== Lysine acetylation in human SGBS adipocytes differentiated with rosiglitazone versus solvent (rows 1–159 of 637) ==

SGBS cells are human preadipocytes from a patient with Simpson–Golabi–Behmel syndrome and are widely used as a model of adipogenesis. They were differentiated for 12 days in serum-free medium containing insulin, cortisol and triiodothyronine, with either the PPARγ agonist rosiglitazone or solvent added. Acetylated peptides were enriched with an anti-acetyl-lysine antibody, and each site's level was expressed relative to the abundance of its parent protein.

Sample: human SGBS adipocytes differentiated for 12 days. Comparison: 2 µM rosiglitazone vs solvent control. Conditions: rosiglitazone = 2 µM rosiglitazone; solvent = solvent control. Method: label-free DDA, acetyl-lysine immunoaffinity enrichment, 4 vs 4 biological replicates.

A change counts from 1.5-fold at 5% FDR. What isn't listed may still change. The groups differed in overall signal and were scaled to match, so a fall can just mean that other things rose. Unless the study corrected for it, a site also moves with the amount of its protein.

Of 930 acetylation sites tested, 314 were higher and 323 lower in “rosiglitazone” than in “solvent”.

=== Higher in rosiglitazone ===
{"gene or accession": "VIM_K168", "site": "K168", "name": "Vimentin", "fold": "180×"}
{"gene or accession": "IDH2_K180", "site": "K180", "name": "Isocitrate dehydrogenase", "fold": "69×"}
{"gene or accession": "DBI_K19", "site": "K19", "name": "Acyl-CoA-binding protein", "fold": "68×"}
{"gene or accession": "HADHA_K569", "site": "K569", "name": "Trifunctional enzyme subunit alpha, mitochondrial", "fold": "64×"}
{"gene or accession": "HADHA_K759", "site": "K759", "name": "Trifunctional enzyme subunit alpha, mitochondrial", "fold": "62×"}
{"gene or accession": "HSDL2_K87", "site": "K87", "name": "Hydroxysteroid dehydrogenase-like protein 2", "fold": "48×"}
{"gene or accession": "ATP5PO_K60", "site": "K60", "name": "ATP synthase subunit O, mitochondrial", "fold": "42×"}
{"gene or accession": "FABP4_K97", "site": "K97", "name": "Fatty acid-binding protein, adipocyte", "fold": "37×"}
{"gene or accession": "SARS2_K110", "site": "K110", "name": "Serine--tRNA ligase, mitochondrial", "fold": "34×"}
{"gene or accession": "CS_K375", "site": "K375", "name": "Citrate synthase, mitochondrial", "fold": "32×"}
{"gene or accession": "ACAA2_K181", "site": "K181", "name": "3-ketoacyl-CoA thiolase, mitochondrial", "fold": "28×"}
{"gene or accession": "ANXA2_K115", "site": "K115", "name": "Annexin A2", "fold": "26×"}
{"gene or accession": "HADH_K136", "site": "K136", "name": "Hydroxyacyl-coenzyme A dehydrogenase, mitochondrial", "fold": "25×"}
{"gene or accession": "FASN_K1591", "site": "K1591", "name": "Fatty acid synthase", "fold": "24×"}
{"gene or accession": "SUCLG1_K57", "site": "K57", "name": "Succinate--CoA ligase", "fold": "23×"}
{"gene or accession": "HADH_K179", "site": "K179", "name": "Hydroxyacyl-coenzyme A dehydrogenase, mitochondrial", "fold": "23×"}
{"gene or accession": "CS_K366", "site": "K366", "name": "Citrate synthase, mitochondrial", "fold": "23×"}
{"gene or accession": "TECR_K60", "site": "K60", "name": "Very-long-chain enoyl-CoA reductase", "fold": "22×"}
{"gene or accession": "HSDL2_K49", "site": "K49", "name": "Hydroxysteroid dehydrogenase-like protein 2", "fold": "21×"}
{"gene or accession": "ACLY_K630", "site": "K630", "name": "ATP-citrate synthase", "fold": "20×"}
{"gene or accession": "ACAA2_K234", "site": "K234", "name": "3-ketoacyl-CoA thiolase, mitochondrial", "fold": "20×"}
{"gene or accession": "BCKDHA_K311", "site": "K311", "name": "2-oxoisovalerate dehydrogenase subunit alpha, mitochondrial", "fold": "20×"}
{"gene or accession": "ACAA2_K171", "site": "K171", "name": "3-ketoacyl-CoA thiolase, mitochondrial", "fold": "19×"}
{"gene or accession": "HSDL2_K90", "site": "K90", "name": "Hydroxysteroid dehydrogenase-like protein 2", "fold": "18×"}
{"gene or accession": "ACAT1_K230", "site": "K230", "name": "Acetyl-CoA acetyltransferase, mitochondrial", "fold": "17×"}
{"gene or accession": "ACO2_K50", "site": "K50", "name": "Aconitate hydratase, mitochondrial", "fold": "17×"}
{"gene or accession": "GPD1_K289", "site": "K289", "name": "Glycerol-3-phosphate dehydrogenase", "fold": "16×"}
{"gene or accession": "ACLY_K968", "site": "K968", "name": "ATP-citrate synthase", "fold": "16×"}
{"gene or accession": "ACADVL_K278", "site": "K278", "name": "Very long-chain specific acyl-CoA dehydrogenase, mitochondrial", "fold": "16×"}
{"gene or accession": "FABP4_K59", "site": "K59", "name": "Fatty acid-binding protein, adipocyte", "fold": "15×"}
{"gene or accession": "SHMT2_K245", "site": "K245", "name": "Serine hydroxymethyltransferase, mitochondrial", "fold": "15×"}
{"gene or accession": "ME2_K272", "site": "K272", "name": "NAD-dependent malic enzyme, mitochondrial", "fold": "14×"}
{"gene or accession": "DLAT_K552", "site": "K552", "name": "Dihydrolipoyllysine-residue acetyltransferase component of pyruvate dehydrogenase complex, mitochondrial", "fold": "14×"}
{"gene or accession": "ETFB_K221", "site": "K221", "name": "Electron transfer flavoprotein subunit beta", "fold": "14×"}
{"gene or accession": "ACADVL_K276", "site": "K276", "name": "Very long-chain specific acyl-CoA dehydrogenase, mitochondrial", "fold": "13×"}
{"gene or accession": "ALDOA_K99", "site": "K99", "name": "Fructose-bisphosphate aldolase A", "fold": "13×"}
{"gene or accession": "GPD1_K62", "site": "K62", "name": "Glycerol-3-phosphate dehydrogenase", "fold": "13×"}
{"gene or accession": "GPD1_K296", "site": "K296", "name": "Glycerol-3-phosphate dehydrogenase", "fold": "13×"}
{"gene or accession": "FH_K61", "site": "K61", "name": "Fumarate hydratase, mitochondrial", "fold": "13×"}
{"gene or accession": "BLVRA_K269", "site": "K269", "name": "Biliverdin reductase A", "fold": "13×"}
{"gene or accession": "LGALS1_K128", "site": "K128", "name": "Galectin-1", "fold": "12×"}
{"gene or accession": "ME2_K240", "site": "K240", "name": "NAD-dependent malic enzyme, mitochondrial", "fold": "12×"}
{"gene or accession": "TALDO1_K286", "site": "K286", "name": "Transaldolase", "fold": "12×"}
{"gene or accession": "HSPD1_K364", "site": "K364", "name": "60 kDa heat shock protein, mitochondrial", "fold": "12×"}
{"gene or accession": "ACOX1_K272", "site": "K272", "name": "Peroxisomal acyl-coenzyme A oxidase 1", "fold": "12×"}
{"gene or accession": "ATP5PD_K99", "site": "K99", "name": "ATP synthase subunit d, mitochondrial", "fold": "12×"}
{"gene or accession": "HADH_K127", "site": "K127", "name": "Hydroxyacyl-coenzyme A dehydrogenase, mitochondrial", "fold": "12×"}
{"gene or accession": "ALDH1L1_K229", "site": "K229", "name": "Cytosolic 10-formyltetrahydrofolate dehydrogenase", "fold": "11×"}
{"gene or accession": "GATD3B_K151", "site": "K151", "name": "Putative glutamine amidotransferase-like class 1 domain-containing protein 3B, mitochondrial", "fold": "11×"}
{"gene or accession": "HADH_K125", "site": "K125", "name": "Hydroxyacyl-coenzyme A dehydrogenase, mitochondrial", "fold": "11×"}
{"gene or accession": "HSPA9_K600", "site": "K600", "name": "Stress-70 protein, mitochondrial", "fold": "11×"}
{"gene or accession": "ACLY_K64", "site": "K64", "name": "ATP-citrate synthase", "fold": "11×"}
{"gene or accession": "ANXA6_K63", "site": "K63", "name": "Annexin A6", "fold": "11×"}
{"gene or accession": "BPHL_K126", "site": "K126", "name": "Valacyclovir hydrolase", "fold": "11×"}
{"gene or accession": "FDPS_K123", "site": "K123", "name": "Farnesyl pyrophosphate synthase", "fold": "10×"}
{"gene or accession": "FABP5_K55", "site": "K55", "name": "Fatty acid-binding protein 5", "fold": "10×"}
{"gene or accession": "ECHDC1_K250", "site": "K250", "name": "Ethylmalonyl-CoA decarboxylase", "fold": "10×"}
{"gene or accession": "SHMT2_K181", "site": "K181", "name": "Serine hydroxymethyltransferase, mitochondrial", "fold": "9.9×"}
{"gene or accession": "FASN_K1116", "site": "K1116", "name": "Fatty acid synthase", "fold": "9.9×"}
{"gene or accession": "PRXL2A_K139", "site": "K139", "name": "Peroxiredoxin-like 2A", "fold": "9.8×"}
{"gene or accession": "ALDOA_K322", "site": "K322", "name": "Fructose-bisphosphate aldolase A", "fold": "9.8×"}
{"gene or accession": "HSPD1_K218", "site": "K218", "name": "60 kDa heat shock protein, mitochondrial", "fold": "9.7×"}
{"gene or accession": "G6PD_K432", "site": "K432", "name": "Glucose-6-phosphate 1-dehydrogenase", "fold": "9.6×"}
{"gene or accession": "HSPE1_K66", "site": "K66", "name": "10 kDa heat shock protein, mitochondrial", "fold": "9.5×"}
{"gene or accession": "CS_K327", "site": "K327", "name": "Citrate synthase, mitochondrial", "fold": "9.3×"}
{"gene or accession": "AK4_K186", "site": "K186", "name": "Adenylate kinase 4, mitochondrial", "fold": "9.3×"}
{"gene or accession": "IDH3A_K77", "site": "K77", "name": "Isocitrate dehydrogenase", "fold": "9.3×"}
{"gene or accession": "MRPS7_K125", "site": "K125", "name": "Small ribosomal subunit protein uS7m", "fold": "9.1×"}
{"gene or accession": "CYB5R3_K42", "site": "K42", "name": "NADH-cytochrome b5 reductase 3", "fold": "8.9×"}
{"gene or accession": "FASN_K236", "site": "K236", "name": "Fatty acid synthase", "fold": "8.9×"}

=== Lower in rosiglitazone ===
{"id": "GNPNAT1_K147", "residue": "K147", "description": "Glucosamine 6-phosphate N-acetyltransferase", "matched species": "", "fold": "54×"}
{"id": "ACOT7_K78", "residue": "K78", "description": "Cytosolic acyl coenzyme A thioester hydrolase", "matched species": "", "fold": "35×"}
{"id": "FLNA_K704", "residue": "K704", "description": "Filamin-A", "matched species": "", "fold": "29×"}
{"id": "GNPNAT1_K152", "residue": "K152", "description": "Glucosamine 6-phosphate N-acetyltransferase", "matched species": "", "fold": "26×"}
{"id": "RUNX1_K24", "residue": "K24", "description": "Runt-related transcription factor 1", "matched species": "", "fold": "26×"}
{"id": "CKAP4_K223", "residue": "K223", "description": "Cytoskeleton-associated protein 4", "matched species": "", "fold": "26×"}
{"id": "LMNA_K270", "residue": "K270", "description": "Prelamin-A/C", "matched species": "", "fold": "20×"}
{"id": "TMSB4X_K26", "residue": "K26", "description": "Thymosin beta-4", "matched species": "", "fold": "20×"}
{"id": "PSAP_K438", "residue": "K438", "description": "Prosaposin", "matched species": "", "fold": "19×"}
{"id": "ALDH1L2_K886", "residue": "K886", "description": "Mitochondrial 10-formyltetrahydrofolate dehydrogenase", "matched species": "", "fold": "18×"}
{"id": "BAZ1B_K1335", "residue": "K1335", "description": "Tyrosine-protein kinase BAZ1B", "matched species": "", "fold": "18×"}
{"id": "VIM_K439", "residue": "K439", "description": "Vimentin", "matched species": "", "fold": "17×"}
{"id": "LLGL1_K1064", "residue": "K1064", "description": "Lethal(2) giant larvae protein homolog 1", "matched species": "", "fold": "15×"}
{"id": "ANXA11_K252", "residue": "K252", "description": "Annexin A11", "matched species": "", "fold": "14×"}
{"id": "LMNA_K117", "residue": "K117", "description": "Prelamin-A/C", "matched species": "", "fold": "13×"}
{"id": "SFPQ_K704", "residue": "K704", "description": "Splicing factor, proline- and glutamine-rich", "matched species": "", "fold": "13×"}
{"id": "VCL_K699", "residue": "K699", "description": "Vinculin", "matched species": "", "fold": "13×"}
{"id": "PLEC_K3503", "residue": "K3503", "description": "Plectin", "matched species": "", "fold": "13×"}
{"id": "CDK13_K1316", "residue": "K1316", "description": "Cyclin-dependent kinase 13", "matched species": "", "fold": "11×"}
{"id": "FLNA_K367", "residue": "K367", "description": "Filamin-A", "matched species": "", "fold": "11×"}
{"id": "BRD8_K85", "residue": "K85", "description": "Bromodomain-containing protein 8", "matched species": "", "fold": "10×"}
{"id": "HNRNPA3_K4", "residue": "K4", "description": "Heterogeneous nuclear ribonucleoprotein A3", "matched species": "", "fold": "9.8×"}
{"id": "FLNA_K626", "residue": "K626", "description": "Filamin-A", "matched species": "", "fold": "9.3×"}
{"id": "RBM14_K164", "residue": "K164", "description": "RNA-binding protein 14", "matched species": "", "fold": "9.2×"}
{"id": "HNRNPA2B1_K112", "residue": "K112", "description": "Heterogeneous nuclear ribonucleoproteins A2/B1", "matched species": "", "fold": "9×"}
{"id": "PTMS_K92", "residue": "K92", "description": "Parathymosin", "matched species": "", "fold": "8.9×"}
{"id": "TCOF1_K746", "residue": "K746", "description": "Treacle protein", "matched species": "", "fold": "8.9×"}
{"id": "TAGLN_K20", "residue": "K20", "description": "Transgelin", "matched species": "", "fold": "8.6×"}
{"id": "FLNA_K700", "residue": "K700", "description": "Filamin-A", "matched species": "", "fold": "8.5×"}
{"id": "MTR_K685", "residue": "K685", "description": "Methionine synthase", "matched species": "", "fold": "8.5×"}
{"id": "ANXA11_K255", "residue": "K255", "description": "Annexin A11", "matched species": "", "fold": "8.4×"}
{"id": "H4C1_K9", "residue": "K9", "description": "Histone H4", "matched species": "", "fold": "8.3×"}
{"id": "MYL6_K26", "residue": "K26", "description": "Myosin light polypeptide 6", "matched species": "", "fold": "8.3×"}
{"id": "H2BC3_K16", "residue": "K16", "description": "Histone H2B type 1-B", "matched species": "", "fold": "8.3×"}
{"id": "H2BC3_K21", "residue": "K21", "description": "Histone H2B type 1-B", "matched species": "", "fold": "8.3×"}
{"id": "H2BC3_K17", "residue": "K17", "description": "Histone H2B type 1-B", "matched species": "", "fold": "8.3×"}
{"id": "H2AC25", "residue": "K96", "description": "Histone H2A type 3", "matched species": "", "fold": "8.2×"}
{"id": "psbN", "residue": "K16", "description": "Histone H2B type 2-F", "matched species": "Weingartia kargliana", "fold": "8.2×"}
{"id": "TUBB_K19", "residue": "K19", "description": "Tubulin beta chain", "matched species": "", "fold": "8.1×"}
{"id": "H4C1_K13", "residue": "K13", "description": "Histone H4", "matched species": "", "fold": "8×"}
{"id": "NAA50_K37", "residue": "K37", "description": "N-alpha-acetyltransferase 50", "matched species": "", "fold": "8×"}
{"id": "NCL_K102", "residue": "K102", "description": "Nucleolin", "matched species": "", "fold": "8×"}
{"id": "TAGLN_K89", "residue": "K89", "description": "Transgelin", "matched species": "", "fold": "7.9×"}
{"id": "TUBB2A_K19", "residue": "K19", "description": "Tubulin beta-2A chain", "matched species": "", "fold": "7.8×"}
{"id": "psbT", "residue": "K16", "description": "Histone H2B type 2-E", "matched species": "Didierea madagascariensis", "fold": "7.8×"}
{"id": "psbT", "residue": "K21", "description": "Histone H2B type 2-E", "matched species": "Didierea madagascariensis", "fold": "7.4×"}
{"id": "HNRNPU_K814", "residue": "K814", "description": "Heterogeneous nuclear ribonucleoprotein U", "matched species": "", "fold": "7.3×"}
{"id": "EP300_K1546", "residue": "K1546", "description": "Histone acetyltransferase p300", "matched species": "", "fold": "7.1×"}
{"id": "EP300_K1542", "residue": "K1542", "description": "Histone acetyltransferase p300", "matched species": "", "fold": "7.1×"}
{"id": "psbN", "residue": "K21", "description": "Histone H2B type 1-M", "matched species": "Portulacaria afra", "fold": "7×"}
{"id": "psbN", "residue": "K16 and/or K17", "description": "Histone H2B type 1-M", "matched species": "Portulacaria afra", "fold": "7×"}
{"id": "KRT8_K101", "residue": "K101", "description": "Keratin, type II cytoskeletal 8", "matched species": "", "fold": "7×"}
{"id": "psbT", "residue": "K17", "description": "Histone H2B type 2-E", "matched species": "Didierea madagascariensis", "fold": "6.9×"}
{"id": "LMNA_K597", "residue": "K597", "description": "Prelamin-A/C", "matched species": "", "fold": "6.8×"}
{"id": "H4C1_K17", "residue": "K17", "description": "Histone H4", "matched species": "", "fold": "6.8×"}
{"id": "FLNA_K578", "residue": "K578", "description": "Filamin-A", "matched species": "", "fold": "6.8×"}
{"id": "EP300_K1549", "residue": "K1549", "description": "Histone acetyltransferase p300", "matched species": "", "fold": "6.7×"}
{"id": "RPS20_K8", "residue": "K8", "description": "Small ribosomal subunit protein uS10", "matched species": "", "fold": "6.6×"}
{"id": "FLNA_K1372", "residue": "K1372", "description": "Filamin-A", "matched species": "", "fold": "6.4×"}
{"id": "CREBBP_K1744", "residue": "K1744", "description": "CREB-binding protein", "matched species": "", "fold": "6.4×"}
{"id": "CREBBP_K1741", "residue": "K1741", "description": "CREB-binding protein", "matched species": "", "fold": "6.4×"}
{"id": "BCL9L_K36", "residue": "K36", "description": "B-cell CLL/lymphoma 9-like protein", "matched species": "", "fold": "6.3×"}
{"id": "CREBBP_K1583", "residue": "K1583", "description": "CREB-binding protein", "matched species": "", "fold": "6.2×"}
{"id": "CREBBP_K1587", "residue": "K1587", "description": "CREB-binding protein", "matched species": "", "fold": "6.1×"}
{"id": "ENO2_K343", "residue": "K343", "description": "Gamma-enolase", "matched species": "", "fold": "6×"}
{"id": "NAA50_K34", "residue": "K34", "description": "N-alpha-acetyltransferase 50", "matched species": "", "fold": "6×"}
{"id": "LMNA_K208", "residue": "K208", "description": "Prelamin-A/C", "matched species": "", "fold": "5.9×"}
{"id": "TPI1_K131", "residue": "K131", "description": "Triosephosphate isomerase", "matched species": "", "fold": "5.9×"}
{"id": "RPL4_K29", "residue": "K29", "description": "Large ribosomal subunit protein uL4", "matched species": "", "fold": "5.7×"}

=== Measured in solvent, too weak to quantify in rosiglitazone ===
{"gene or accession": "MYH9_K613", "residue": "K613", "name": "Myosin-9", "replicates detected": "4/4"}
{"gene or accession": "ZYX_K279", "residue": "K279", "name": "Zyxin", "replicates detected": "4/4"}
{"gene or accession": "HMGA2_K26", "residue": "K26", "name": "High mobility group protein HMGI-C", "replicates detected": "4/4"}
{"gene or accession": "MEAF6_K151", "residue": "K151", "name": "Chromatin modification-related protein MEAF6", "replicates detected": "4/4"}
{"gene or accession": "FBN1_K54", "residue": "K54", "name": "Fibrillin-1", "replicates detected": "4/4"}
{"gene or accession": "CAVIN1_K95", "residue": "K95", "name": "Caveolae-associated protein 1", "replicates detected": "4/4"}
{"gene or accession": "TPM4_K190", "residue": "K190", "name": "Tropomyosin alpha-4 chain", "replicates detected": "4/4"}
{"gene or accession": "YAP1_K280", "residue": "K280", "name": "Transcriptional coactivator YAP1", "replicates detected": "4/4"}
{"gene or accession": "TPM3_K113", "residue": "K113", "name": "Tropomyosin alpha-3 chain", "replicates detected": "4/4"}
{"gene or accession": "MYOF_K430", "residue": "K430", "name": "Myoferlin", "replicates detected": "4/4"}
{"gene or accession": "PFKP_K736", "residue": "K736", "name": "ATP-dependent 6-phosphofructokinase, platelet type", "replicates detected": "4/4"}
{"gene or accession": "TGFBI_K655", "residue": "K655", "name": "Transforming growth factor-beta-induced protein ig-h3", "replicates detected": "4/4"}
{"gene or accession": "A2ML1_K1088", "residue": "K1088", "name": "Alpha-2-macroglobulin-like protein 1", "replicates detected": "4/4"}
{"gene or accession": "ANXA4_K241", "residue": "K241", "name": "Annexin A4", "replicates detected": "4/4"}
{"gene or accession": "CSRP1_K131", "residue": "K131", "name": "Cysteine and glycine-rich protein 1", "replicates detected": "4/4"}
{"gene or accession": "CSRP1_K108", "residue": "K108", "name": "Cysteine and glycine-rich protein 1", "replicates detected": "4/4"}
{"gene or accession": "COPA_K362", "residue": "K362", "name": "Coatomer subunit alpha", "replicates detected": "4/4"}
{"gene or accession": "RUNX1_K43", "residue": "K43", "name": "Runt-related transcription factor 1", "replicates detected": "4/4"}
{"gene or accession": "CSRP1_K84", "residue": "K84", "name": "Cysteine and glycine-rich protein 1", "replicates detected": "4/4"}
{"gene or accession": "KHSRP_K266", "residue": "K266", "name": "Far upstream element-binding protein 2", "replicates detected": "4/4"}

Rosiglitazone raised acetylation on many mitochondrial fatty acid oxidation enzymes (HADHA, HADH, ACAA2, ACADVL) and citric acid cycle enzymes (CS, ACO2, IDH2, SUCLG1), and on lipogenic and adipocyte proteins such as FASN, ACLY, GPD1 and FABP4. Sites on histone H2B, lamin A/C, filamin-A, vinculin and plectin fell, and several sites on YAP1, HMGA2, fibrillin-1 and caveolae-associated protein 1 were detected only in solvent-treated cells. Solvent-treated SGBS cells differentiate much less, so this comparison largely reflects the degree of adipocyte conversion, not a direct drug effect.